At2g31490 (At2g31490) in Arabidopsis thaliana

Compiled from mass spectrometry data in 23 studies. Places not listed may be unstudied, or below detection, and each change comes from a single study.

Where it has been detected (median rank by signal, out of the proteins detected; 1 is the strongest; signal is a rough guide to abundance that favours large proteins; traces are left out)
  root	no. 1400 of 7600 (3 studies, 490 to 1400)
  dry seed	no. 920 of 2800 (1 study)
  leaf	no. 1500 of 4300 (1 study)
  cultured cells	no. 1800 of 5100 (2 studies, 1700 to 1900)
  seed	no. 2300 of 7800 (1 study)
  rosette	no. 1700 of 3600 (2 studies, 1000 to 2300)
  seedling	no. 2100 of 5000 (5 studies, 1300 to 4700)
  mature pollen	no. 1800 of 3700 (1 study)
  whole plant	no. 2500 of 5600 (4 studies, 2100 to 3400)
  shoot	no. 2100 of 3100 (1 study)

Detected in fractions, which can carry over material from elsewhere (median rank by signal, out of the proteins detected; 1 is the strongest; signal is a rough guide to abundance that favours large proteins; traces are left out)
  root, plasma membrane	no. 440 of 4800 (1 study)

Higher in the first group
  lincomycin vs untreated, in Col-0 [6-day-old Arabidopsis thaliana Col-0 seedlings]: 1.6× (n=3)

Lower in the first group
  72 h white light vs 0 h (etiolated) [whole seedlings of Arabidopsis thaliana Col-0 grown 3 days in the dark]: 1.5× (n=3)
  96 h white light vs 0 h (etiolated) [whole seedlings of Arabidopsis thaliana Col-0 grown 3 days in the dark]: 1.8× (n=3)

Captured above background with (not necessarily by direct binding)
  MTF BirA mitochondrial pull-down vs wild-type control pull-down [streptavidin pull-downs of mitochondria from Arabidopsis thaliana root cell cultures]: 2.3× (n=3)
  mRACE pull-down of MTF-labelled mitochondria vs wild-type negative control, root cultures [mRACE affinity purifications from Arabidopsis thaliana root cultures]: 2.3× (n=3)